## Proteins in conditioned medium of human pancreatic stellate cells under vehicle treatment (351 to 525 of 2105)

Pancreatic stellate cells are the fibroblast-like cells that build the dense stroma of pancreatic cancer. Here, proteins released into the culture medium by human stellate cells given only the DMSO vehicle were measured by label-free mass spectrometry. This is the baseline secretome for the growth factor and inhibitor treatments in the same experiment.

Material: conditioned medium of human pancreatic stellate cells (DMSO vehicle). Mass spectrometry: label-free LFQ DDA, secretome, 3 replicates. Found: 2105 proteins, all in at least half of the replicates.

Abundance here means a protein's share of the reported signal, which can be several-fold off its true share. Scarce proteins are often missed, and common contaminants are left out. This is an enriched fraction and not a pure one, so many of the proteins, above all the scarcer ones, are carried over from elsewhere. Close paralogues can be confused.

| symbol | name | amount (%) | found in | annotated in |
| --- | --- | --- | --- | --- |
| CAND1 | Cullin-associated NEDD8-dissociated protein 1 | 0.041 | 3/3 | cytoplasm and nucleus |
| IARS1 | Isoleucine--tRNA ligase, cytoplasmic | 0.041 | 3/3 | cytoplasm and cytosol |
| PRDX2 | Peroxiredoxin-2 | 0.041 | 3/3 | cytoplasm |
| NNMT | Nicotinamide N-methyltransferase | 0.041 | 3/3 | cytoplasm |
| SEPTIN2 | Septin-2 | 0.041 | 3/3 | cytoplasm and cytoskeleton |
| PGM3 | Phosphoacetylglucosamine mutase | 0.041 | 3/3 |  |
| PSMB1 | Proteasome subunit beta type-1 | 0.04 | 3/3 | cytoplasm and nucleus |
| ILF3 | Interleukin enhancer-binding factor 3 | 0.04 | 3/3 | nucleus and nucleolus |
| FBLN5 | Fibulin-5 | 0.04 | 3/3 | secreted and extracellular space |
| PSMD1 | 26S proteasome non-ATPase regulatory subunit 1 | 0.04 | 3/3 |  |
| RPS23 | Small ribosomal subunit protein uS12 | 0.04 | 3/3 | cytoplasm and cytosol |
| CNN3 | Calponin-3 | 0.039 | 3/3 |  |
| MAP1A | Microtubule-associated protein 1A | 0.039 | 3/3 | cytoplasm and cytoskeleton |
| RPS17 | Small ribosomal subunit protein eS17 | 0.039 | 3/3 | cytoplasm and nucleus |
| GDF15 | Growth/differentiation factor 15 | 0.039 | 3/3 | secreted |
| HTRA1 | Serine protease HTRA1 | 0.039 | 3/3 | cell membrane and secreted |
| RPS14 | Small ribosomal subunit protein uS11 | 0.038 | 3/3 | cytoplasm and nucleus |
| PSAT1 | Phosphoserine aminotransferase | 0.038 | 3/3 |  |
| TBCA | Tubulin-specific chaperone A | 0.038 | 3/3 | cytoplasm and cytoskeleton |
| PEA15 | Astrocytic phosphoprotein PEA-15 | 0.038 | 3/3 | cytoplasm |
| TUBB8 | Tubulin beta-8 chain | 0.038 | 3/3 | cytoplasm and cytoskeleton |
| WARS1 | Tryptophan--tRNA ligase, cytoplasmic | 0.038 | 3/3 | cytoplasm |
| CD44 | CD44 antigen | 0.037 | 3/3 | cell membrane and cell projection |
| PPA1 | Inorganic pyrophosphatase | 0.037 | 3/3 | cytoplasm |
| UBE2L3/UBE2L5 | Ubiquitin-conjugating enzyme E2 L3 | 0.037 | 3/3 | nucleus and cytoplasm |
| RPL35A | Large ribosomal subunit protein eL33 | 0.037 | 3/3 | cytoplasm |
| VPS35 | Vacuolar protein sorting-associated protein 35 | 0.037 | 3/3 | cytoplasm and membrane |
| CBR1 | Carbonyl reductase [NADPH] 1 | 0.037 | 3/3 | cytoplasm |
| PSMB2 | Proteasome subunit beta type-2 | 0.037 | 3/3 | cytoplasm and nucleus |
| EIF4G1 | Eukaryotic translation initiation factor 4 gamma 1 | 0.037 | 3/3 | cytoplasm and nucleus |
| PAPPA | Pappalysin-1 | 0.037 | 3/3 | secreted |
| RPL28 | Large ribosomal subunit protein eL28 | 0.037 | 3/3 | cytoplasm |
| AP2A1 | AP-2 complex subunit alpha-1 | 0.036 | 3/3 | cell membrane and membrane |
| MARCKS | Myristoylated alanine-rich C-kinase substrate | 0.036 | 3/3 | cell membrane and cytoplasm |
| RPL32 | Large ribosomal subunit protein eL32 | 0.036 | 3/3 | cytoplasm |
| FKBP1A | Peptidyl-prolyl cis-trans isomerase FKBP1A | 0.036 | 3/3 | cytoplasm and cytosol |
| KTN1 | Kinectin | 0.036 | 3/3 | endoplasmic reticulum |
| HSPE1 | 10 kDa heat shock protein, mitochondrial | 0.036 | 3/3 | mitochondrion |
| EEA1 | Early endosome antigen 1 | 0.035 | 3/3 | cytoplasm and early endosome membrane |
| RPL21 | Large ribosomal subunit protein eL21 | 0.035 | 3/3 | cytoplasm and cytosol |
| HARS1 | Histidine--tRNA ligase, cytoplasmic | 0.035 | 3/3 | cytoplasm |
| IGFBP2 | Insulin-like growth factor-binding protein 2 | 0.035 | 3/3 | secreted |
| SEC23A | Protein transport protein Sec23A | 0.035 | 3/3 | cytoplasmic vesicle and copii-coated vesicle membrane |
| EDF1 | Endothelial differentiation-related factor 1 | 0.034 | 3/3 | cytoplasm and nucleus |
| AARS1 | Alanine--tRNA ligase, cytoplasmic | 0.034 | 3/3 | cytoplasm and nucleus |
| P4HA1 | Prolyl 4-hydroxylase subunit alpha-1 | 0.034 | 3/3 | endoplasmic reticulum |
| PGM1 | Phosphoglucomutase-1 | 0.034 | 3/3 | cytoplasm |
| CAPN2 | Calpain-2 catalytic subunit | 0.034 | 3/3 | cytoplasm and cell membrane |
| RPS26/RPS26P11 | Small ribosomal subunit protein eS26 | 0.034 | 3/3 | cytoplasm and cytosol |
| PLAT | Tissue-type plasminogen activator | 0.033 | 3/3 | secreted and extracellular space |
| HUWE1 | E3 ubiquitin-protein ligase HUWE1 | 0.033 | 3/3 | cytoplasm and nucleus |
| S100A16 | Protein S100-A16 | 0.033 | 3/3 | nucleus and nucleolus |
| PRSS1 | Serine protease 1 | 0.033 | 3/3 | secreted and extracellular space |
| EHD2 | EH domain-containing protein 2 | 0.033 | 3/3 | cell membrane and membrane |
| CPPED1 | Serine/threonine-protein phosphatase CPPED1 | 0.033 | 3/3 | cytoplasm |
| HK1 | Hexokinase-1 | 0.033 | 3/3 | mitochondrion and cytoplasm |
| EIF4H | Eukaryotic translation initiation factor 4H | 0.033 | 3/3 | cytoplasm and perinuclear region |
| SSB | Lupus La protein | 0.033 | 3/3 | nucleus |
| PTMA | Prothymosin alpha | 0.033 | 3/3 | nucleus |
| CORO1B | Coronin-1B | 0.033 | 3/3 | cytoplasm and cytoskeleton |
| RPS25 | Small ribosomal subunit protein eS25 | 0.033 | 3/3 | cytoplasm |
| SEC13 | Protein SEC13 homolog | 0.033 | 3/3 | cytoplasmic vesicle and copii-coated vesicle membrane |
| VASN | Vasorin | 0.033 | 3/3 | membrane and secreted |
| LTA4H | Leukotriene A-4 hydrolase | 0.033 | 3/3 | cytoplasm |
| EIF3B | Eukaryotic translation initiation factor 3 subunit B | 0.033 | 3/3 | cytoplasm and stress granule |
| TFG | Protein TFG | 0.033 | 3/3 | endoplasmic reticulum |
| UBE2N/UBE2NL | Ubiquitin-conjugating enzyme E2 N | 0.033 | 3/3 | nucleus and cytoplasm |
| NIBAN2 | Protein Niban 2 | 0.033 | 3/3 | cytoplasm and cytosol |
| GDI1 | Rab GDP dissociation inhibitor alpha | 0.033 | 3/3 | cytoplasm and Golgi |
| VCAN | Versican core protein | 0.033 | 3/3 | secreted and extracellular space |
| VAT1 | Synaptic vesicle membrane protein VAT-1 homolog | 0.032 | 3/3 | cytoplasm and mitochondrion |
| ARPC4 | Actin-related protein 2/3 complex subunit 4 | 0.032 | 3/3 | cytoplasm and cytoskeleton |
| PALM2AKAP2 | PALM2-AKAP2 fusion protein | 0.032 | 3/3 | apical cell membrane |
| RPS20 | Small ribosomal subunit protein uS10 | 0.032 | 3/3 | cytoplasm |
| PPP1CA | Serine/threonine-protein phosphatase PP1-alpha catalytic subunit | 0.032 | 3/3 | cytoplasm and nucleus |
| NARS1 | Asparagine--tRNA ligase, cytoplasmic | 0.032 | 3/3 | cytoplasm |
| RARS1 | Arginine--tRNA ligase, cytoplasmic | 0.032 | 3/3 | cytoplasm and cytosol |
| STAT1 | Signal transducer and activator of transcription 1-alpha/beta | 0.031 | 3/3 | cytoplasm and nucleus |
| PAMR1 | Inactive serine protease PAMR1 | 0.031 | 3/3 | secreted |
| KIF5B | Kinesin-1 heavy chain | 0.031 | 3/3 | cytoplasm and cytoskeleton |
| ADH5 | Alcohol dehydrogenase class-3 | 0.031 | 3/3 | cytoplasm |
| S100A13 | Protein S100-A13 | 0.031 | 3/3 | cytoplasm and secreted |
| PSMC2 | 26S proteasome regulatory subunit 7 | 0.031 | 3/3 | cytoplasm |
| YWHAH | 14-3-3 protein eta | 0.031 | 3/3 |  |
| TNPO1 | Transportin-1 | 0.031 | 3/3 | cytoplasm and nucleus |
| SDF4 | 45 kDa calcium-binding protein | 0.031 | 3/3 | Golgi and cytoplasm |
| HGF | Hepatocyte growth factor | 0.03 | 3/3 |  |
| USO1 | General vesicular transport factor p115 | 0.03 | 3/3 | cytoplasm and cytosol |
| KARS1 | Lysine--tRNA ligase | 0.03 | 3/3 | cytoplasm and cytosol |
| SFPQ | Splicing factor, proline- and glutamine-rich | 0.03 | 3/3 | nucleus and cytoplasm |
| RPL30 | Large ribosomal subunit protein eL30 | 0.03 | 3/3 | cytoplasm |
| RSU1 | Ras suppressor protein 1 | 0.03 | 3/3 |  |
| FST | Follistatin | 0.03 | 3/3 | secreted and nucleus |
| EIF2S2 | Eukaryotic translation initiation factor 2 subunit 2 | 0.03 | 3/3 | cytoplasm and cytosol |
| TXNDC17 | Thioredoxin domain-containing protein 17 | 0.03 | 3/3 | cytoplasm |
| CLSTN1 | Calsyntenin-1 | 0.03 | 3/3 | postsynaptic cell membrane and endoplasmic reticulum |
| C1S | Complement C1s subcomponent | 0.03 | 3/3 | secreted and cell surface |
| CSTB | Cystatin-B | 0.03 | 3/3 | cytoplasm and nucleus |
| RPL10 | Ribosomal protein L10 | 0.03 | 3/3 |  |
| ANGPTL4 | Angiopoietin-related protein 4 | 0.03 | 3/3 | secreted and extracellular space |
| RPL17 | Large ribosomal subunit protein uL22 | 0.029 | 3/3 | cytoplasm |
| RPLP1 | Large ribosomal subunit protein P1 | 0.029 | 2/3 |  |
| GFPT1 | Glutamine--fructose-6-phosphate aminotransferase [isomerizing] 1 | 0.029 | 3/3 |  |
| USP14 | Ubiquitin carboxyl-terminal hydrolase 14 | 0.029 | 3/3 | cytoplasm and cell membrane |
| PDLIM5 | PDZ and LIM domain protein 5 | 0.029 | 3/3 | postsynaptic density and presynapse |
| DDB1 | DNA damage-binding protein 1 | 0.029 | 3/3 | cytoplasm and nucleus |
| SERPING1 | Plasma protease C1 inhibitor | 0.029 | 3/3 | secreted |
| RPL34 | Large ribosomal subunit protein eL34 | 0.029 | 3/3 | cytoplasm and cytosol |
| ADAMTSL1 | ADAMTS-like protein 1 | 0.028 | 3/3 | secreted and extracellular space |
| CD59 | CD59 glycoprotein | 0.028 | 3/3 | cell membrane and secreted |
| CLU | Clusterin | 0.028 | 3/3 | secreted and cytoplasm |
| TTN | Titin | 0.028 | 3/3 | cytoplasm and nucleus |
| PSMC3 | 26S proteasome regulatory subunit 6A | 0.028 | 3/3 | cytoplasm and nucleus |
| ACTR1A | Alpha-centractin | 0.028 | 3/3 | cytoplasm and cytoskeleton |
| GOT1 | Aspartate aminotransferase, cytoplasmic | 0.028 | 3/3 | cytoplasm |
| DDX39B | Spliceosome RNA helicase DDX39B | 0.028 | 3/3 | nucleus and cytoplasm |
| PSMD11 | 26S proteasome non-ATPase regulatory subunit 11 | 0.028 | 3/3 | nucleus and cytoplasm |
| PSMD13 | 26S proteasome non-ATPase regulatory subunit 13 | 0.027 | 3/3 |  |
| RPL18 | Large ribosomal subunit protein eL18 | 0.027 | 3/3 | cytoplasm and cytosol |
| PSMB4 | Proteasome subunit beta type-4 | 0.027 | 3/3 | cytoplasm and nucleus |
| GSS | Glutathione synthetase | 0.027 | 3/3 |  |
| HSPH1 | Heat shock protein 105 kDa | 0.027 | 3/3 | cytoplasm |
| DCTN2 | Dynactin subunit 2 | 0.027 | 3/3 | cytoplasm and cytoskeleton |
| RPL19 | Large ribosomal subunit protein eL19 | 0.027 | 3/3 | cytoplasm |
| EIF3L | Eukaryotic translation initiation factor 3 subunit L | 0.027 | 3/3 | cytoplasm |
| CLTB | Clathrin light chain B | 0.026 | 3/3 | cytoplasmic vesicle membrane and membrane |
| SEPTIN7 | Septin-7 | 0.026 | 3/3 | cytoplasm and chromosome |
| AKR1A1 | Aldo-keto reductase family 1 member A1 | 0.026 | 3/3 | cytoplasm and cytosol |
| PSMB7 | Proteasome subunit beta type-7 | 0.026 | 3/3 | cytoplasm and nucleus |
| DCTN1 | Dynactin subunit 1 | 0.026 | 3/3 | cytoplasm and cytoskeleton |
| CLEC11A | C-type lectin domain family 11 member A | 0.026 | 3/3 | cytoplasm and secreted |
| SET/SETSIP | Protein SET | 0.026 | 3/3 | cytoplasm and cytosol |
| ATIC | Bifunctional purine biosynthesis protein ATIC | 0.026 | 3/3 | cytoplasm and cytosol |
| COL4A2 | Collagen alpha-2(IV) chain | 0.026 | 3/3 | secreted and extracellular space |
| HEBP1 | Heme-binding protein 1 | 0.026 | 3/3 | cytoplasm |
| SEC22B | Vesicle-trafficking protein SEC22b | 0.026 | 3/3 | endoplasmic reticulum and Golgi |
| REXO2 | Oligoribonuclease, mitochondrial | 0.026 | 3/3 | mitochondrion and cytoplasm |
| FHL2 | Four and a half LIM domains protein 2 | 0.026 | 3/3 | cytoplasm and nucleus |
| RPL7 | Large ribosomal subunit protein uL30 | 0.026 | 3/3 | cytoplasm |
| STRAP | Serine-threonine kinase receptor-associated protein | 0.025 | 3/3 | cytoplasm and nucleus |
| SEPTIN11/SEPTIN6 | Septin-11 | 0.025 | 3/3 | cytoplasm and cytoskeleton |
| TUBB3 | Tubulin beta-3 chain | 0.025 | 3/3 | cytoplasm and cytoskeleton |
| GALNT2 | Polypeptide N-acetylgalactosaminyltransferase 2 | 0.025 | 3/3 | Golgi and secreted |
| CTSD | Cathepsin D | 0.025 | 3/3 | lysosome and melanosome |
| EIF3C/EIF3CL | Eukaryotic translation initiation factor 3 subunit C | 0.025 | 3/3 | cytoplasm |
| MMP1 | Interstitial collagenase | 0.025 | 3/3 | secreted and extracellular space |
| CD109 | CD109 antigen | 0.025 | 3/3 | cell membrane |
| SERBP1 | SERPINE1 mRNA-binding protein 1 | 0.025 | 3/3 | cytoplasm and nucleus |
| CDV3 | Protein CDV3 homolog | 0.025 | 3/3 | cytoplasm |
| NRP1 | Neuropilin-1 | 0.025 | 3/3 | secreted and mitochondrion |
| P3H1 | Prolyl 3-hydroxylase 1 | 0.025 | 3/3 | endoplasmic reticulum and secreted |
| GNB1 | Guanine nucleotide-binding protein G(I)/G(S)/G(T) subunit beta-1 | 0.025 | 3/3 |  |
| CTSC | Dipeptidyl peptidase 1 | 0.025 | 3/3 | lysosome |
| PSMC6 | 26S proteasome regulatory subunit 10B | 0.025 | 3/3 | cytoplasm and nucleus |
| PTMS | Parathymosin | 0.025 | 3/3 |  |
| RAB7A | Ras-related protein Rab-7a | 0.025 | 3/3 | cytoplasmic vesicle and phagosome membrane |
| EZR | Ezrin | 0.025 | 3/3 | apical cell membrane and cell projection |
| ATOX1 | Copper transport protein ATOX1 | 0.025 | 3/3 |  |
| SEC24D | Protein transport protein Sec24D | 0.025 | 3/3 | cytoplasmic vesicle and copii-coated vesicle membrane |
| PLOD3 | Multifunctional procollagen lysine hydroxylase and glycosyltransferase LH3 | 0.024 | 3/3 | rough endoplasmic reticulum and endoplasmic reticulum |
| HNRNPAB | Heterogeneous nuclear ribonucleoprotein A/B | 0.024 | 3/3 | nucleus and cytoplasm |
| RAB1A | Ras-related protein Rab-1A | 0.024 | 3/3 | Golgi and endoplasmic reticulum |
| RPL14 | Large ribosomal subunit protein eL14 | 0.024 | 3/3 | cytoplasm |
| RPL31 | Large ribosomal subunit protein eL31 | 0.024 | 3/3 | cytoplasm |
| ST13/ST13P5/ST13P4 | Hsc70-interacting protein | 0.024 | 3/3 | cytoplasm |
| COL4A1 | Collagen alpha-1(IV) chain | 0.024 | 3/3 | secreted and extracellular space |
| TPD52L2 | Tumor protein D54 | 0.024 | 3/3 |  |
| RUVBL2 | RuvB-like 2 | 0.023 | 3/3 | nucleus and nucleoplasm |
| DARS1 | Aspartate--tRNA ligase, cytoplasmic | 0.023 | 3/3 | cytoplasm and cytosol |
| RUVBL1 | RuvB-like 1 | 0.023 | 3/3 | nucleus and nucleoplasm |
| CNN2 | Calponin-2 | 0.023 | 3/3 |  |
| SRM | Spermidine synthase | 0.023 | 3/3 |  |
| AKR1C1 | Aldo-keto reductase family 1 member C1 | 0.023 | 3/3 | cytoplasm and cytosol |
| ALCAM | CD166 antigen | 0.023 | 3/3 | cell membrane and cell projection |
| SVEP1 | Sushi, von Willebrand factor type A, EGF and pentraxin domain-containing protein 1 | 0.023 | 3/3 | secreted and nucleus |